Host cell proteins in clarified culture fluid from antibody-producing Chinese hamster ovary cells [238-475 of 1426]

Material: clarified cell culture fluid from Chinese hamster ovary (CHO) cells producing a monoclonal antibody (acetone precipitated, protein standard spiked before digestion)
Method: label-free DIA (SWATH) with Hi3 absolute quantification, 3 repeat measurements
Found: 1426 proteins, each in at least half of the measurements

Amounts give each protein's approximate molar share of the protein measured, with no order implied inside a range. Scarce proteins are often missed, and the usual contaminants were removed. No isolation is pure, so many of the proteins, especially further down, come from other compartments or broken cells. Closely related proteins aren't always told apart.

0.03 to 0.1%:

| symbol | protein |
| --- | --- |
| ADK | Adenosine kinase |
| Aga | N(4)-(Beta-N-acetylglucosaminyl)-L-asparaginase |
| Ahsa1 | Activator of 90 kDa heat shock protein ATPase homolog 1 |
| Ap2m1 | AP-2 complex subunit mu |
| Arl3 | ADP-ribosylation factor-like protein 3 |
| Arpc4 | Actin-related protein 2/3 complex subunit 4 |
| Arsa | Arylsulfatase A |
| Asah1 | Acid ceramidase |
| Atp6v1a | V-type proton ATPase catalytic subunit A |
| Cacybp | Calcyclin-binding protein |
| Cat | Catalase |
| Cdc37 | Hsp90 co-chaperone Cdc37 |
| Cdc42 | Cell division control protein 42 homolog |
| Copa | Coatomer subunit alpha |
| Cotl1 | Coactosin-like protein |
| Csf1 | Macrophage colony-stimulating factor 1 |
| Dcn | Decorin |
| Dcps | m7GpppX diphosphatase |
| Ddb1 | DNA damage-binding protein 1 |
| DHFR | Dihydrofolate reductase |
| Dnajc8 | DnaJ homolog subfamily C member 8 |
| Dnase2 | Deoxyribonuclease-2-alpha |
| Dpp7 | Dipeptidyl peptidase 2 |
| Dpysl2 | Dihydropyrimidinase-related protein 2 |
| Eif2s1 | Eukaryotic translation initiation factor 2 subunit 1 |
| Eif2s3 | protein-synthesizing GTPase |
| Eif3i | Eukaryotic translation initiation factor 3 subunit I |
| Eif6 | Eukaryotic translation initiation factor 6 |
| Emilin1 | EMILIN-1 |
| Ewsr1 | RNA-binding protein EWS |
| Fasn | Fatty acid synthase |
| Fkbp9 | peptidylprolyl isomerase |
| Fuca1 | Alpha-L-fucosidase |
| Galm | Aldose 1-epimerase |
| Ganab | Neutral alpha-glucosidase AB |
| Gba | Glucosylceramidase |
| Glod4 | Glyoxalase domain-containing protein 4 |
| Got1 | Aspartate aminotransferase |
| Gsr | glutathione-disulfide reductase |
| Gstm3 | Glutathione S-transferase |
| Hdlbp | Vigilin |
| Hebp1 | Heme-binding protein 1 |
| Hmgn5 | High-mobility group nucleosome binding domain 5 |
| Hnrnpc | Heterogeneous nuclear ribonucleoprotein C-like 1-like isoform 5 |
| I79_000086 | Bifunctional glutamate/proline--tRNA ligase |
| I79_000575 | Renin receptor |
| I79_000779 | T-complex protein 1 subunit theta |
| I79_000819 | Interferon alpha/beta receptor 2 |
| I79_001282 | Obg-like ATPase 1 |
| I79_001345 | peptidylprolyl isomerase |
| I79_001795 | ADP-sugar pyrophosphatase |
| I79_001876 | Ribosome-binding protein 1 |
| I79_001963 | Arginine--tRNA ligase, cytoplasmic |
| I79_002147 | Eukaryotic peptide chain release factor GTP-binding subunit ERF3B |
| I79_002670 | Cullin-associated NEDD8-dissociated protein 1 |
| I79_002792 | Proteasome subunit beta type-6 |
| I79_003116 | Staphylococcal nuclease domain-containing protein |
| I79_003262 | Toll-like receptor 9 |
| I79_003356 | Aspartate--tRNA ligase, cytoplasmic |
| I79_003714 | 40S ribosomal protein S6 |
| I79_004215 | 40S ribosomal protein SA |
| I79_004332 | Heat shock 70 kDa protein 4 |
| I79_004352 | Heterogeneous nuclear ribonucleoprotein A/B |
| I79_004625 | Tubulin-specific chaperone A |
| I79_004785 | Septin-9 |
| I79_005005 | DNA sliding clamp PCNA |
| I79_005053 | Small nuclear ribonucleoprotein-associated protein |
| I79_005283 | Heat shock 70 kDa protein 13 |
| I79_005451 | Annexin |
| I79_005452 | Ganglioside GM2 activator |
| I79_005459 | SPARC |
| I79_005692 | Importin subunit beta-1 |
| I79_005704 | Proteasome subunit beta |
| I79_005710 | LIM and SH3 domain protein 1 |
| I79_005851 | Glucosidase 2 subunit beta |
| I79_005965 | Heterogeneous nuclear ribonucleoprotein G |
| I79_006054 | hexokinase |
| I79_006080 | Vacuolar proton pump subunit B |
| I79_006290 | N-acetylneuraminate-9-phosphate synthase |
| I79_006541 | TSC22 domain family protein 1 |
| I79_006592 | N-acyl-aliphatic-L-amino acid amidohydrolase |
| I79_006704 | alpha-1,2-Mannosidase |
| I79_007264 | Heat shock protein beta-1 |
| I79_007265 | 14-3-3 protein gamma |
| I79_007497 | Microtubule-associated proteins 1A/1B light chain 3A |
| I79_007819 | Leukotriene A-4 hydrolase |
| I79_007989 | Farnesyl pyrophosphate synthase |
| I79_008220 | Far upstream element-binding protein 2 |
| I79_008391 | RNA helicase |
| I79_008476 | Thioredoxin domain-containing protein 5 |
| I79_008601 | Elongation factor 1-beta |
| I79_008637 | UTP--glucose-1-phosphate uridylyltransferase |
| I79_008970 | protein-lysine 6-oxidase |
| I79_008978 | Neogenin |
| I79_008999 | Glucosamine-6-phosphate isomerase |
| I79_009045 | Ran-specific GTPase-activating protein |
| I79_009086 | Ubiquitin-conjugating enzyme E2 variant 1 |
| I79_009344 | ATP-dependent RNA helicase |
| I79_009507 | E2 ubiquitin-conjugating enzyme |
| I79_009544 | Laminin subunit gamma-1 |
| I79_009588 | Hepatoma-derived growth factor |
| I79_009597 | NAD(P)H-hydrate epimerase |
| I79_009786 | T-complex protein 1 subunit alpha |
| I79_009990 | Pirin |
| I79_010495 | Basement membrane-specific heparan sulfate proteoglycan core protein |
| I79_010729 | Clathrin heavy chain |
| I79_010752 | Alpha-actinin-4 |
| I79_010838 | ribose-5-phosphate isomerase |
| I79_011006 | Small ribosomal subunit protein RACK1 |
| I79_011108 | 14-3-3 protein eta |
| I79_011286 | Microtubule-associated protein |
| I79_011518 | lactoylglutathione lyase |
| I79_011666 | 14-3-3 protein beta/alpha |
| I79_011700 | ATP-citrate synthase |
| I79_011946 | Semaphorin-3C |
| I79_011990 | Peptidyl-prolyl cis-trans isomerase |
| I79_012085 | Chloride intracellular channel protein |
| I79_012213 | Polyadenylate-binding protein 4 |
| I79_012661 | Echinoderm microtubule-associated protein-like 2 |
| I79_013079 | Olfactomedin-like protein 3 |
| I79_013268 | Cytosol aminopeptidase |
| I79_013472 | Nascent polypeptide-associated complex subunit alpha, muscle-specific form |
| I79_013857 | Thimet oligopeptidase |
| I79_013862 | Lamin-B2 |
| I79_014180 | Phosphatidylinositol transfer protein alpha isoform |
| I79_014183 | Adapter molecule crk |
| I79_014212 | Adhesion G protein-coupled receptor F5 |
| I79_014218 | Septin-7 |
| I79_014378 | Prefoldin subunit 2 |
| I79_014791 | Large ribosomal subunit protein uL11 |
| I79_015032 | Stathmin |
| I79_015057 | procollagen-lysine 5-dioxygenase |
| I79_015375 | Plectin-1 |
| I79_015800 | Beta-hexosaminidase |
| I79_015922 | Small nuclear ribonucleoprotein Sm D3 |
| I79_016187 | Nuclear migration protein nudC |
| I79_016476 | RNA helicase |
| I79_016646 | RuvB-like helicase |
| I79_016910 | Platelet-activating factor acetylhydrolase IB subunit alpha1 |
| I79_017097 | Transcobalamin-2 |
| I79_017505 | Laminin subunit beta-1 |
| I79_017602 | UPF0696 protein C11orf68 homolog |
| I79_018124 | Discoidin, CUB and LCCL domain-containing protein 2 |
| I79_018147 | Proteasome subunit alpha type-6 |
| I79_018324 | Inositol-1-monophosphatase |
| I79_019322 | 40S ribosomal protein S12 |
| I79_019367 | Heterogeneous nuclear ribonucleoprotein D0 |
| I79_019368 | Heterogeneous nuclear ribonucleoprotein D-like |
| I79_019424 | RNA-binding protein FUS |
| I79_019488 | Non-POU domain-containing octamer-binding protein |
| I79_019512 | Eukaryotic translation initiation factor 3 subunit C |
| I79_019923 | N-acetylglucosamine-6-sulfatase |
| I79_020086 | EF-hand domain-containing protein D2 |
| I79_020214 | Proteasome subunit alpha type |
| I79_020377 | 60S ribosomal protein L29 |
| I79_020378 | Ras-related protein Rab-6A |
| I79_020488 | Profilin |
| I79_020820 | Twinfilin-1 |
| I79_021034 | V-type proton ATPase subunit S1 |
| I79_021040 | Glucose-6-phosphate 1-dehydrogenase |
| I79_021140 | Cytochrome b5 |
| I79_021170 | Plastin-3 |
| I79_021326 | Lactadherin |
| I79_021710 | Serpin H1 |
| I79_021716 | 40S ribosomal protein S3 |
| I79_021828 | CCN family member 1 |
| I79_021855 | F-actin-capping protein subunit alpha |
| I79_021945 | Pre-mRNA-processing factor 19 |
| I79_022098 | Ferritin |
| I79_022519 | glutathione transferase |
| I79_022535 | phosphoribosylaminoimidazole carboxylase |
| I79_022927 | Heterogeneous nuclear ribonucleoprotein A1 |
| I79_023037 | Protein CTLA-2-beta |
| I79_023393 | Semaphorin-4B |
| I79_023644 | Eukaryotic translation initiation factor 4E |
| I79_023763 | Cysteine--tRNA ligase, cytoplasmic |
| I79_024097 | Vascular cell adhesion protein 1 |
| I79_024376 | Collagen alpha-2(V) chain |
| I79_024377 | Collagen alpha-2(V) chain |
| I79_024458 | Pyridoxal kinase |
| I79_024482 | Glutaredoxin-3 |
| I79_025566 | Microtubule-associated protein 6 |
| I79_025636 | UDP-glucose 6-dehydrogenase |
| I79_025923 | Adenylate kinase 2, mitochondrial |
| ICAM1 | Intercellular adhesion molecule 1 |
| Khdrbs1 | KH domain-containing, RNA-binding, signal transduction-associated protein 1 |
| Lama5 | Laminin subunit alpha-5 |
| LOC100750644 | Glutathione S-transferase |
| LOC100752761 | Histone-binding protein RBBP7 |
| LOC100753142 | 10 kDa heat shock protein, mitochondrial |
| LOC100757858 | Glutathione S-transferase |
| LOC100759487 | Small ubiquitin-related modifier |
| LOC100760352 | Serpin B6 |
| LOC100760666 | E2 ubiquitin-conjugating enzyme |
| LOC100770709 | Heterogeneous nuclear ribonucleoprotein G |
| Mapre1 | Microtubule-associated protein RP/EB family member 1 |
| MTAP | S-methyl-5'-thioadenosine phosphorylase |
| Mthfd1 | C-1-tetrahydrofolate synthase, cytoplasmic |
| Mydgf | Myeloid derived growth factor |
| Nedd8 | Ubiquitin-like protein NEDD8 |
| Npc2 | NPC intracellular cholesterol transporter 2 |
| Nqo1 | NAD(P)H dehydrogenase [quinone] 1 |
| Pa2g4 | Proliferation-associated protein 2G4 |
| Pam | Peptidyl-glycine alpha-amidating monooxygenase B |
| Pcbp1 | Poly(rC)-binding protein 1 |
| Pgm2 | Phosphoglucomutase-2 |
| Psmb5 | Proteasome subunit beta |
| Psme2 | Proteasome activator complex subunit 2 |
| Psme3 | Proteasome activator complex subunit 3 |
| Rab1b | small monomeric GTPase |
| Rab5c | small monomeric GTPase |
| Rap1b | small monomeric GTPase |
| Rexo2 | Oligoribonuclease, mitochondrial |
| Rpl10a | Ribosomal protein |
| Rpl11 | Large ribosomal subunit protein uL5 |
| Rps2 | Small ribosomal subunit protein uS5 |
| Rsu1 | Ras suppressor protein 1 |
| RTCB | RNA-splicing ligase RtcB homolog |
| Ruvbl1 | RuvB-like helicase |
| S100a11 | Protein S100 |
| S100a5 | Protein S100 |
| SARS1 | Serine--tRNA ligase, cytoplasmic |
| Scp2 | Sterol carrier protein 2 |
| Sec24c | Protein transport protein Sec24C |
| Sema3b | Semaphorin-3B |
| Sema3e | Sema domain, immunoglobulin domain (Ig), short basic domain, secreted, (semaphorin) 3E |
| Septin2 | Septin-2 |
| Serpinb1 | Leukocyte elastase inhibitor |
| Sh3bgrl3 | SH3 domain-binding glutamic acid-rich-like protein |
| Siae | Sialate O-acetylesterase |
| SRI | Sorcin |
| Syncrip | Heterogeneous nuclear ribonucleoprotein Q |
| Tgm2 | Protein-glutamine gamma-glutamyltransferase 2 |
| Tnfsf9 | Tumor necrosis factor (ligand) superfamily, member 9 |
| Uba1 | Ubiquitin-like modifier-activating enzyme 1 |
| Ube2k | Ubiquitin-conjugating enzyme E2 K |
| Vasn | Vasorin |
| Wars1 | Tryptophan--tRNA ligase, cytoplasmic |